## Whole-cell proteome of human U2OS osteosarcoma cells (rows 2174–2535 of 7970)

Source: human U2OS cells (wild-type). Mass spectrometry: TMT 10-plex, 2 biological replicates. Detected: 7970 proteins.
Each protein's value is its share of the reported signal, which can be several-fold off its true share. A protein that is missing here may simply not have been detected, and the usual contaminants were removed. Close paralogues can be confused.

| Rank | Gene | Name | Abundance (ppm) |
| --- | --- | --- | --- |
| 2174 | BRD7 | Bromodomain-containing protein 7 | 110 |
| 2175 | NIF3L1 | NIF3-like protein 1 | 110 |
| 2176 | ECI1 | Enoyl-CoA delta isomerase 1, mitochondrial | 110 |
| 2177 | THAP12 | 52 kDa repressor of the inhibitor of the protein kinase | 110 |
| 2178 | AMPD2 | AMP deaminase 2 | 110 |
| 2179 | PARP14 | Protein mono-ADP-ribosyltransferase PARP14 | 110 |
| 2180 | POLR2D | DNA-directed RNA polymerase II subunit RPB4 | 110 |
| 2181 | TBC1D23 | TBC1 domain family member 23 | 110 |
| 2182 | COMMD4 | COMM domain-containing protein 4 | 110 |
| 2183 | COPZ1 | Coatomer subunit zeta-1 | 110 |
| 2184 | ESYT2 | Extended synaptotagmin-2 | 110 |
| 2185 | MIDEAS | Mitotic deacetylase-associated SANT domain protein | 110 |
| 2186 | HLA-B | HLA class I histocompatibility antigen, B alpha chain | 110 |
| 2187 | CCDC124 | Coiled-coil domain-containing protein 124 | 110 |
| 2188 | ETHE1 | Persulfide dioxygenase ETHE1, mitochondrial | 110 |
| 2189 | DNMBP | Dynamin-binding protein | 110 |
| 2190 | SCAF4 | SR-related and CTD-associated factor 4 | 110 |
| 2191 | DBT | Lipoamide acyltransferase component of branched-chain alpha-keto acid dehydrogenase complex, mitochondrial | 110 |
| 2192 | SAAL1 | Protein SAAL1 | 110 |
| 2193 | ABCB1 | ATP-dependent translocase ABCB1 | 110 |
| 2194 | DDT/DDTL | D-dopachrome decarboxylase | 110 |
| 2195 | BIN1 | Myc box-dependent-interacting protein 1 | 110 |
| 2196 | SAP30BP | SAP30-binding protein | 110 |
| 2197 | CHCHD2/CHCHD2P9 | Coiled-coil-helix-coiled-coil-helix domain-containing protein 2 | 110 |
| 2198 | NGDN | Neuroguidin | 110 |
| 2199 | XRCC1 | DNA repair protein XRCC1 | 110 |
| 2200 | KIFBP | KIF-binding protein | 110 |
| 2201 | PPP4C | Serine/threonine-protein phosphatase 4 catalytic subunit | 110 |
| 2202 | TARS2 | Threonine--tRNA ligase, mitochondrial | 110 |
| 2203 | CFL2 | Cofilin-2 | 110 |
| 2204 | PBDC1 | Protein PBDC1 | 110 |
| 2205 | CUSTOS | Protein CUSTOS | 110 |
| 2206 | ENY2 | Transcription and mRNA export factor ENY2 | 110 |
| 2207 | BLM | RecQ-like DNA helicase BLM | 110 |
| 2208 | LRPAP1 | Alpha-2-macroglobulin receptor-associated protein | 110 |
| 2209 | EP400 | E1A-binding protein p400 | 110 |
| 2210 | BAIAP2L1 | BAR/IMD domain-containing adapter protein 2-like 1 | 110 |
| 2211 | ITGA5 | Integrin alpha-5 | 110 |
| 2212 | ATXN2 | Ataxin-2 | 110 |
| 2213 | SH3GLB1 | Endophilin-B1 | 110 |
| 2214 | NIPSNAP2 | Protein NipSnap homolog 2 | 110 |
| 2215 | UBE2Z | Ubiquitin-conjugating enzyme E2 Z | 110 |
| 2216 | EDIL3 | EGF-like repeat and discoidin I-like domain-containing protein 3 | 110 |
| 2217 | HMOX1 | Heme oxygenase 1 | 110 |
| 2218 | MRPS18B | Small ribosomal subunit protein mS40 | 110 |
| 2219 | PCID2 | PCI domain-containing protein 2 | 110 |
| 2220 | MAGEA10 | Melanoma-associated antigen 10 | 110 |
| 2221 | CTSA | Lysosomal protective protein | 110 |
| 2222 | WNK1 | Serine/threonine-protein kinase WNK1 | 110 |
| 2223 | ACOT7 | Cytosolic acyl coenzyme A thioester hydrolase | 110 |
| 2224 | SAR1B | Small COPII coat GTPase SAR1B | 110 |
| 2225 | THOC3 | THO complex subunit 3 | 110 |
| 2226 | IGBP1 | Immunoglobulin-binding protein 1 | 110 |
| 2227 | DAGLB | Diacylglycerol lipase-beta | 110 |
| 2228 | FADS2 | Acyl-CoA 6-desaturase | 110 |
| 2229 | CDC40 | Pre-mRNA-processing factor 17 | 110 |
| 2230 | DNAAF10 | Dynein axonemal assembly factor 10 | 110 |
| 2231 | UCHL3 | Ubiquitin carboxyl-terminal hydrolase isozyme L3 | 110 |
| 2232 | SLC27A4 | Long-chain fatty acid transport protein 4 | 110 |
| 2233 | TTC4 | Tetratricopeptide repeat protein 4 | 110 |
| 2234 | CIRBP | Cold-inducible RNA-binding protein | 110 |
| 2235 | MMP14 | Matrix metalloproteinase-14 | 110 |
| 2236 | USP11 | Ubiquitin carboxyl-terminal hydrolase 11 | 110 |
| 2237 | TIMM8A | Mitochondrial import inner membrane translocase subunit Tim8 A | 110 |
| 2238 | MAP4K4 | Mitogen-activated protein kinase kinase kinase kinase 4 | 110 |
| 2239 | POLR2H | DNA-directed RNA polymerases I, II, and III subunit RPABC3 | 110 |
| 2240 | SPATS2L | SPATS2-like protein | 110 |
| 2241 | PLEKHG3 | Pleckstrin homology domain-containing family G member 3 | 110 |
| 2242 | CTSC | Dipeptidyl peptidase 1 | 110 |
| 2243 | DDI2 | Protein DDI1 homolog 2 | 110 |
| 2244 | DHX16 | Pre-mRNA-splicing factor ATP-dependent RNA helicase DHX16 | 110 |
| 2245 | PGRMC1 | Membrane-associated progesterone receptor component 1 | 110 |
| 2246 | DDAH1 | N(G),N(G)-dimethylarginine dimethylaminohydrolase 1 | 110 |
| 2247 | TRMT1L | tRNA (guanine(27)-N(2))-dimethyltransferase | 110 |
| 2248 | SREK1 | Splicing regulatory glutamine/lysine-rich protein 1 | 110 |
| 2249 | CWC22 | Pre-mRNA-splicing factor CWC22 homolog | 110 |
| 2250 | TMX3 | Protein disulfide-isomerase TMX3 | 110 |
| 2251 | TRIP13 | Pachytene checkpoint protein 2 homolog | 110 |
| 2252 | UQCC2 | Ubiquinol-cytochrome c reductase complex assembly factor 2 | 110 |
| 2253 | PCM1 | Pericentriolar material 1 protein | 110 |
| 2254 | CHD3 | Chromodomain-helicase-DNA-binding protein 3 | 110 |
| 2255 | SUMF2 | Inactive C-alpha-formylglycine-generating enzyme 2 | 110 |
| 2256 | POLR2G | DNA-directed RNA polymerase II subunit RPB7 | 110 |
| 2257 | NKRF | NF-kappa-B-repressing factor | 110 |
| 2258 | INF2 | Inverted formin-2 | 110 |
| 2259 | DDX39A | ATP-dependent RNA helicase DDX39A | 110 |
| 2260 | CUTA | Protein CutA | 110 |
| 2261 | HMBS | Porphobilinogen deaminase | 110 |
| 2262 | RAP2B | Ras-related protein Rap-2b | 110 |
| 2263 | TOR1AIP2 | Torsin-1A-interacting protein 2 | 100 |
| 2264 | SAP18 | Histone deacetylase complex subunit SAP18 | 100 |
| 2265 | SPDL1 | Protein Spindly | 100 |
| 2266 | PHLDB1 | Pleckstrin homology-like domain family B member 1 | 100 |
| 2267 | PPP3CA | Protein phosphatase 3 catalytic subunit alpha | 100 |
| 2268 | MRPL3 | Large ribosomal subunit protein uL3m | 100 |
| 2269 | UBFD1 | Ubiquitin domain-containing protein UBFD1 | 100 |
| 2270 | HMGB2 | High mobility group protein B2 | 100 |
| 2271 | PPHLN1 | Periphilin-1 | 100 |
| 2272 | SFSWAP | Splicing factor, suppressor of white-apricot homolog | 100 |
| 2273 | WFS1 | Wolframin | 100 |
| 2274 | AAK1 | AP2-associated protein kinase 1 | 100 |
| 2275 | SYAP1 | Synapse-associated protein 1 | 100 |
| 2276 | SNX12 | Sorting nexin-12 | 100 |
| 2277 | ANAPC5 | Anaphase-promoting complex subunit 5 | 100 |
| 2278 | ODR4 | Protein odr-4 homolog | 100 |
| 2279 | GTF3C5 | General transcription factor 3C polypeptide 5 | 100 |
| 2280 | CISD1 | CDGSH iron-sulfur domain-containing protein 1 | 100 |
| 2281 | INTS7 | Integrator complex subunit 7 | 100 |
| 2282 | FASTKD5 | FAST kinase domain-containing protein 5, mitochondrial | 100 |
| 2283 | ALKBH5 | RNA demethylase ALKBH5 | 100 |
| 2284 | RPS20 | Small ribosomal subunit protein uS10 | 100 |
| 2285 | MCU | Calcium uniporter protein, mitochondrial | 100 |
| 2286 | SUN2 | SUN domain-containing protein 2 | 100 |
| 2287 | ATP5MG | ATP synthase F(0) complex subunit g, mitochondrial | 100 |
| 2288 | FLOT2 | Flotillin-2 | 100 |
| 2289 | ELOC | Elongin-C | 100 |
| 2290 | P3H3 | Prolyl 3-hydroxylase 3 | 100 |
| 2291 | DDX41 | Probable ATP-dependent RNA helicase DDX41 | 100 |
| 2292 | EIF4A2 | Eukaryotic initiation factor 4A-II | 100 |
| 2293 | WDR77 | Methylosome protein WDR77 | 100 |
| 2294 | LPP | Lipoma-preferred partner | 100 |
| 2295 | PTPN12 | Tyrosine-protein phosphatase non-receptor type 12 | 100 |
| 2296 | EXOC6B | Exocyst complex component 6B | 100 |
| 2297 | NDUFV2 | NADH dehydrogenase [ubiquinone] flavoprotein 2, mitochondrial | 100 |
| 2298 | ESPL1 | Separin | 100 |
| 2299 | RPTOR | Regulatory-associated protein of mTOR | 100 |
| 2300 | ARL3 | ADP-ribosylation factor-like protein 3 | 100 |
| 2301 | URI1 | Unconventional prefoldin RPB5 interactor 1 | 100 |
| 2302 | MYO5A | Unconventional myosin-Va | 100 |
| 2303 | VAC14 | Protein VAC14 homolog | 100 |
| 2304 | PANX1 | Pannexin-1 | 100 |
| 2305 | KDM5C | Lysine-specific demethylase 5C | 100 |
| 2306 | NUF2 | Kinetochore protein Nuf2 | 100 |
| 2307 | MTX2 | Metaxin-2 | 100 |
| 2308 | NELFCD | Negative elongation factor C/D | 100 |
| 2309 | SACM1L | Phosphatidylinositol-3-phosphatase SAC1 | 100 |
| 2310 | STT3B | Dolichyl-diphosphooligosaccharide--protein glycosyltransferase subunit STT3B | 100 |
| 2311 | PLXNA1 | Plexin-A1 | 100 |
| 2312 | PKN2 | Serine/threonine-protein kinase N2 | 100 |
| 2313 | ISOC1 | Isochorismatase domain-containing protein 1 | 100 |
| 2314 | FAR1 | Fatty acyl-CoA reductase 1 | 100 |
| 2315 | CORO7 | Coronin-7 | 100 |
| 2316 | PPP1R14B | Protein phosphatase 1 regulatory subunit 14B | 100 |
| 2317 | SSR4 | Translocon-associated protein subunit delta | 100 |
| 2318 | SCFD2 | Sec1 family domain-containing protein 2 | 100 |
| 2319 | USP3 | Ubiquitin carboxyl-terminal hydrolase 3 | 100 |
| 2320 | NIT2 | Omega-amidase NIT2 | 100 |
| 2321 | SUZ12 | Polycomb protein SUZ12 | 100 |
| 2322 | TECR | Very-long-chain enoyl-CoA reductase | 100 |
| 2323 | NDUFAF4 | NADH dehydrogenase [ubiquinone] 1 alpha subcomplex assembly factor 4 | 100 |
| 2324 | PPIG | Peptidyl-prolyl cis-trans isomerase G | 100 |
| 2325 | PXDN | Peroxidasin homolog | 100 |
| 2326 | THOC5 | THO complex subunit 5 | 100 |
| 2327 | ACADS | Short-chain specific acyl-CoA dehydrogenase, mitochondrial | 100 |
| 2328 | GTF2H1 | General transcription factor IIH subunit 1 | 100 |
| 2329 | BRCA1 | Breast cancer type 1 susceptibility protein | 100 |
| 2330 | PFDN4 | Prefoldin subunit 4 | 100 |
| 2331 | MAP3K4 | Mitogen-activated protein kinase kinase kinase 4 | 100 |
| 2332 | GPC4 | Glypican-4 | 100 |
| 2333 | PIK3C3 | Phosphatidylinositol 3-kinase catalytic subunit type 3 | 100 |
| 2334 | PIH1D1 | PIH1 domain-containing protein 1 | 100 |
| 2335 | ADGRE5 | Adhesion G protein-coupled receptor E5 | 100 |
| 2336 | SEPTIN10 | Septin-10 | 100 |
| 2337 | ATAD3B | ATPase family AAA domain-containing protein 3B | 100 |
| 2338 | RANBP6 | Ran-binding protein 6 | 100 |
| 2339 | PGM3 | Phosphoacetylglucosamine mutase | 100 |
| 2340 | CCNH | Cyclin-H | 100 |
| 2341 | BAZ2A | Bromodomain adjacent to zinc finger domain protein 2A | 100 |
| 2342 | RAB32 | Ras-related protein Rab-32 | 100 |
| 2343 | MED17 | Mediator of RNA polymerase II transcription subunit 17 | 100 |
| 2344 | EMC7 | Endoplasmic reticulum membrane protein complex subunit 7 | 100 |
| 2345 | GID8 | Glucose-induced degradation protein 8 homolog | 100 |
| 2346 | HOOK3 | Protein Hook homolog 3 | 100 |
| 2347 | CDK5RAP1 | Mitochondrial tRNA methylthiotransferase CDK5RAP1 | 100 |
| 2348 | HDHD5 | Haloacid dehalogenase-like hydrolase domain-containing 5 | 100 |
| 2349 | ENSA | Alpha-endosulfine | 100 |
| 2350 | CCDC88A | Girdin | 100 |
| 2351 | VPS4B | Vacuolar protein sorting-associated protein 4B | 100 |
| 2352 | ZWILCH | Protein zwilch homolog | 100 |
| 2353 | RAB11FIP1 | Rab11 family-interacting protein 1 | 99 |
| 2354 | KIF21A | Kinesin-like protein KIF21A | 99 |
| 2355 | DHODH | Dihydroorotate dehydrogenase (quinone), mitochondrial | 99 |
| 2356 | TTI1 | TELO2-interacting protein 1 homolog | 99 |
| 2357 | PAK1 | Serine/threonine-protein kinase PAK 1 | 99 |
| 2358 | BCAM | Basal cell adhesion molecule | 99 |
| 2359 | APOOL | MICOS complex subunit MIC27 | 99 |
| 2360 | MED23 | Mediator of RNA polymerase II transcription subunit 23 | 99 |
| 2361 | AURKB | Aurora kinase B | 99 |
| 2362 | RPL22 | Large ribosomal subunit protein eL22 | 99 |
| 2363 | COMMD9 | COMM domain-containing protein 9 | 99 |
| 2364 | DPP9 | Dipeptidyl peptidase 9 | 99 |
| 2365 | AAGAB | Alpha- and gamma-adaptin-binding protein p34 | 99 |
| 2366 | ELP2 | Elongator complex protein 2 | 99 |
| 2367 | MED15 | Mediator of RNA polymerase II transcription subunit 15 | 99 |
| 2368 | ELMO2 | Engulfment and cell motility protein 2 | 99 |
| 2369 | MEPCE | 7SK snRNA methylphosphate capping enzyme | 99 |
| 2370 | NRAS | GTPase NRas | 98 |
| 2371 | QDPR | Dihydropteridine reductase | 98 |
| 2372 | COG4 | Conserved oligomeric Golgi complex subunit 4 | 98 |
| 2373 | LANCL1 | Glutathione S-transferase LANCL1 | 98 |
| 2374 | COL4A2 | Collagen alpha-2(IV) chain | 98 |
| 2375 | NIP7 | 60S ribosome subunit biogenesis protein NIP7 homolog | 98 |
| 2376 | TAOK1 | Serine/threonine-protein kinase TAO1 | 98 |
| 2377 | ARPC5 | Actin-related protein 2/3 complex subunit 5 | 98 |
| 2378 | NDRG1 | Protein NDRG1 | 98 |
| 2379 | TIMM23/TIMM23B | Mitochondrial import inner membrane translocase subunit Tim23 | 98 |
| 2380 | GPC1 | Glypican-1 | 97 |
| 2381 | BTAF1 | TATA-binding protein-associated factor 172 | 97 |
| 2382 | TKFC | Triokinase/FMN cyclase | 97 |
| 2383 | PFN2 | Profilin-2 | 97 |
| 2384 | GPS1 | COP9 signalosome complex subunit 1 | 97 |
| 2385 | COG3 | Conserved oligomeric Golgi complex subunit 3 | 97 |
| 2386 | NCAPG2 | Condensin-2 complex subunit G2 | 97 |
| 2387 | POLA2 | DNA polymerase alpha subunit B | 97 |
| 2388 | YAP1 | Transcriptional coactivator YAP1 | 97 |
| 2389 | IST1 | IST1 homolog | 97 |
| 2390 | GNE | Bifunctional UDP-N-acetylglucosamine 2-epimerase/N-acetylmannosamine kinase | 97 |
| 2391 | SQSTM1 | Sequestosome-1 | 97 |
| 2392 | PRRC2B | Protein PRRC2B | 97 |
| 2393 | UBQLN4 | Ubiquilin-4 | 97 |
| 2394 | MRPS6 | Small ribosomal subunit protein bS6m | 97 |
| 2395 | QSOX2 | Sulfhydryl oxidase 2 | 97 |
| 2396 | DCTN4 | Dynactin subunit 4 | 97 |
| 2397 | CSRP2 | Cysteine and glycine-rich protein 2 | 96 |
| 2398 | IMP4 | U3 small nucleolar ribonucleoprotein protein IMP4 | 96 |
| 2399 | VPS29 | Vacuolar protein sorting-associated protein 29 | 96 |
| 2400 | PNKP | Bifunctional polynucleotide phosphatase/kinase | 96 |
| 2401 | DCTN3 | Dynactin subunit 3 | 96 |
| 2402 | CBS | Cystathionine beta-synthase | 96 |
| 2403 | RRP8 | Ribosomal RNA-processing protein 8 | 96 |
| 2404 | CYP51A1 | Lanosterol 14-alpha demethylase | 96 |
| 2405 | RPL28 | Large ribosomal subunit protein eL28 | 96 |
| 2406 | CCDC90B | Coiled-coil domain-containing protein 90B, mitochondrial | 96 |
| 2407 | NDUFAF2 | NADH dehydrogenase [ubiquinone] 1 alpha subcomplex assembly factor 2 | 96 |
| 2408 | RPL36 | Large ribosomal subunit protein eL36 | 96 |
| 2409 | HEBP1 | Heme-binding protein 1 | 96 |
| 2410 | TAP2 | Antigen peptide transporter 2 | 96 |
| 2411 | UIMC1 | BRCA1-A complex subunit RAP80 | 96 |
| 2412 | PHIP | PH-interacting protein | 96 |
| 2413 | AAAS | Aladin | 95 |
| 2414 | SBNO1 | Protein strawberry notch homolog 1 | 95 |
| 2415 | AP2A2 | AP-2 complex subunit alpha-2 | 95 |
| 2416 | DTX3L | E3 ubiquitin-protein ligase DTX3L | 95 |
| 2417 | ZNF207 | BUB3-interacting and GLEBS motif-containing protein ZNF207 | 95 |
| 2418 | TIA1 | Cytotoxic granule associated RNA binding protein TIA1 | 95 |
| 2419 | CANT1 | Soluble calcium-activated nucleotidase 1 | 95 |
| 2420 | FSAF1 | 40S small subunit processome assembly factor 1 | 95 |
| 2421 | GAK | Cyclin-G-associated kinase | 95 |
| 2422 | EPS15L1 | Epidermal growth factor receptor substrate 15-like 1 | 95 |
| 2423 | SLC2A1 | Solute carrier family 2, facilitated glucose transporter member 1 | 95 |
| 2424 | NDUFAF7 | Protein arginine methyltransferase NDUFAF7, mitochondrial | 95 |
| 2425 | CISD2 | CDGSH iron-sulfur domain-containing protein 2 | 95 |
| 2426 | YTHDF3 | YTH domain-containing family protein 3 | 95 |
| 2427 | PHF6 | PHD finger protein 6 | 95 |
| 2428 | VPS45 | Vacuolar protein sorting-associated protein 45 | 95 |
| 2429 | TOR1A | Torsin-1A | 95 |
| 2430 | CDK6 | Cyclin-dependent kinase 6 | 95 |
| 2431 | RBM15 | RNA-binding protein 15 | 95 |
| 2432 | GADD45GIP1 | Large ribosomal subunit protein mL64 | 95 |
| 2433 | GNL2 | Nucleolar GTP-binding protein 2 | 95 |
| 2434 | PRCP | Lysosomal Pro-X carboxypeptidase | 95 |
| 2435 | BPNT1 | 3'(2'),5'-bisphosphate nucleotidase 1 | 95 |
| 2436 | C2orf49 | Ashwin | 95 |
| 2437 | OTULIN | Ubiquitin thioesterase otulin | 95 |
| 2438 | TENM2 | Teneurin-2 | 95 |
| 2439 | SPTLC2 | Serine palmitoyltransferase 2 | 94 |
| 2440 | SPCS2 | Signal peptidase complex subunit 2 | 94 |
| 2441 | RAB6B | Ras-related protein Rab-6B | 94 |
| 2442 | STUB1 | E3 ubiquitin-protein ligase CHIP | 94 |
| 2443 | SPG7 | Mitochondrial inner membrane m-AAA protease component paraplegin | 94 |
| 2444 | FNBP4 | Formin-binding protein 4 | 94 |
| 2445 | NAA10 | N-alpha-acetyltransferase 10 | 94 |
| 2446 | PHAX | Phosphorylated adapter RNA export protein | 94 |
| 2447 | LGALS3BP | Galectin-3-binding protein | 94 |
| 2448 | GINS4 | DNA replication complex GINS protein SLD5 | 94 |
| 2449 | CHD1L | Chromodomain-helicase-DNA-binding protein 1-like | 94 |
| 2450 | TUBA4A | Tubulin alpha-4A chain | 94 |
| 2451 | CDC123 | Translation initiation factor eIF2 assembly protein | 94 |
| 2452 | ADPGK | ADP-dependent glucokinase | 94 |
| 2453 | OSBPL8 | Oxysterol-binding protein-related protein 8 | 94 |
| 2454 | PFDN1 | Prefoldin subunit 1 | 94 |
| 2455 | TBCB | Tubulin-folding cofactor B | 94 |
| 2456 | FAM162A | Protein FAM162A | 94 |
| 2457 | QRSL1 | Glutamyl-tRNA(Gln) amidotransferase subunit A, mitochondrial | 94 |
| 2458 | SNRPE | Small nuclear ribonucleoprotein E | 93 |
| 2459 | CTSZ | Cathepsin Z | 93 |
| 2460 | GRIPAP1 | GRIP1-associated protein 1 | 93 |
| 2461 | RPL19 | Large ribosomal subunit protein eL19 | 93 |
| 2462 | IMPA1 | Inositol monophosphatase 1 | 93 |
| 2463 | IREB2 | Iron-responsive element-binding protein 2 | 93 |
| 2464 | HSPG2 | Basement membrane-specific heparan sulfate proteoglycan core protein | 93 |
| 2465 | OSBPL3 | Oxysterol-binding protein-related protein 3 | 93 |
| 2466 | GTF2B | Transcription initiation factor IIB | 93 |
| 2467 | PNO1 | RNA-binding protein PNO1 | 93 |
| 2468 | WDR89 | WD repeat-containing protein 89 | 93 |
| 2469 | FLAD1 | FAD synthase | 93 |
| 2470 | TMED2 | Transmembrane emp24 domain-containing protein 2 | 93 |
| 2471 | ZNF106 | Zinc finger protein 106 | 93 |
| 2472 | SURF4 | Surfeit locus protein 4 | 93 |
| 2473 | CPT2 | Carnitine O-palmitoyltransferase 2, mitochondrial | 93 |
| 2474 | RGPD5 | RANBP2-like and GRIP domain-containing protein 5/6 | 93 |
| 2475 | ATP6V1E1 | V-type proton ATPase subunit E 1 | 93 |
| 2476 | PGRMC2 | Membrane-associated progesterone receptor component 2 | 93 |
| 2477 | MCM3AP | Germinal-center associated nuclear protein | 93 |
| 2478 | TTC27 | Tetratricopeptide repeat protein 27 | 92 |
| 2479 | AHCYL1 | S-adenosylhomocysteine hydrolase-like protein 1 | 92 |
| 2480 | ABCC4 | ATP-binding cassette sub-family C member 4 | 92 |
| 2481 | PAM | Peptidyl-glycine alpha-amidating monooxygenase | 92 |
| 2482 | ASAP1 | Arf-GAP with SH3 domain, ANK repeat and PH domain-containing protein 1 | 92 |
| 2483 | C11orf68 | UPF0696 protein C11orf68 | 92 |
| 2484 | PARN | Poly(A)-specific ribonuclease PARN | 92 |
| 2485 | PPP2R5E | Serine/threonine-protein phosphatase 2A 56 kDa regulatory subunit epsilon isoform | 92 |
| 2486 | C9orf78 | Splicing factor C9orf78 | 92 |
| 2487 | SNAP29 | Synaptosomal-associated protein 29 | 92 |
| 2488 | FOXK1 | Forkhead box protein K1 | 92 |
| 2489 | GCSH | Glycine cleavage system H protein, mitochondrial | 92 |
| 2490 | ATOX1 | Copper transport protein ATOX1 | 92 |
| 2491 | CORO1B | Coronin-1B | 92 |
| 2492 | PAIP1 | Polyadenylate-binding protein-interacting protein 1 | 92 |
| 2493 | ZC3H18 | Zinc finger CCCH domain-containing protein 18 | 92 |
| 2494 | PALS1 | Protein PALS1 | 92 |
| 2495 | RBPJ | Recombining binding protein suppressor of hairless | 92 |
| 2496 | TRMU | Mitochondrial tRNA-specific 2-thiouridylase 1 | 92 |
| 2497 | SCD | Stearoyl-CoA desaturase | 92 |
| 2498 | CHCHD3 | MICOS complex subunit MIC19 | 92 |
| 2499 | PTRH2 | Peptidyl-tRNA hydrolase 2, mitochondrial | 92 |
| 2500 | PIGT | GPI-anchor transamidase component PIGT | 92 |
| 2501 | COX6C | Cytochrome c oxidase subunit 6C | 92 |
| 2502 | CCDC93 | Coiled-coil domain-containing protein 93 | 91 |
| 2503 | PQBP1 | Polyglutamine-binding protein 1 | 91 |
| 2504 | PITHD1 | PITH domain-containing protein 1 | 91 |
| 2505 | GSPT2 | Eukaryotic peptide chain release factor GTP-binding subunit ERF3B | 91 |
| 2506 | YTHDC2 | 3'-5' RNA helicase YTHDC2 | 91 |
| 2507 | SSR1 | Translocon-associated protein subunit alpha | 91 |
| 2508 | TRA2A | Transformer-2 protein homolog alpha | 91 |
| 2509 | EHBP1 | EH domain-binding protein 1 | 91 |
| 2510 | ARIH1 | E3 ubiquitin-protein ligase ARIH1 | 91 |
| 2511 | PPP4R3A | Serine/threonine-protein phosphatase 4 regulatory subunit 3A | 91 |
| 2512 | TCP11L1 | T-complex protein 11-like protein 1 | 91 |
| 2513 | CPNE1 | Copine-1 | 91 |
| 2514 | RPL35A | Large ribosomal subunit protein eL33 | 91 |
| 2515 | TASOR2 | Protein TASOR 2 | 91 |
| 2516 | HMGN2/HMGN3 | Non-histone chromosomal protein HMG-17 | 91 |
| 2517 | TCAF1 | TRPM8 channel-associated factor 1 | 91 |
| 2518 | DHX37 | Probable ATP-dependent RNA helicase DHX37 | 91 |
| 2519 | CIAO1 | Probable cytosolic iron-sulfur protein assembly protein CIAO1 | 91 |
| 2520 | DIABLO | Diablo IAP-binding mitochondrial protein | 91 |
| 2521 | EXOC4 | Exocyst complex component 4 | 91 |
| 2522 | ZNF609 | Zinc finger protein 609 | 91 |
| 2523 | SMNDC1 | Survival of motor neuron-related-splicing factor 30 | 91 |
| 2524 | GNAI3 | Guanine nucleotide-binding protein G(i) subunit alpha-3 | 91 |
| 2525 | WASHC4 | WASH complex subunit 4 | 91 |
| 2526 | LTV1 | Protein LTV1 homolog | 91 |
| 2527 | HTATSF1 | 17S U2 SnRNP complex component HTATSF1 | 91 |
| 2528 | MRPS23 | Small ribosomal subunit protein mS23 | 91 |
| 2529 | IFIT5 | Interferon-induced protein with tetratricopeptide repeats 5 | 91 |
| 2530 | ZNHIT6 | Box C/D snoRNA protein 1 | 91 |
| 2531 | POFUT2 | GDP-fucose protein O-fucosyltransferase 2 | 91 |
| 2532 | UACA | Uveal autoantigen with coiled-coil domains and ankyrin repeats | 91 |
| 2533 | DNAJC11 | DnaJ homolog subfamily C member 11 | 91 |
| 2534 | CDK12 | Cyclin-dependent kinase 12 | 91 |
| 2535 | ORC4 | Origin recognition complex subunit 4 | 90 |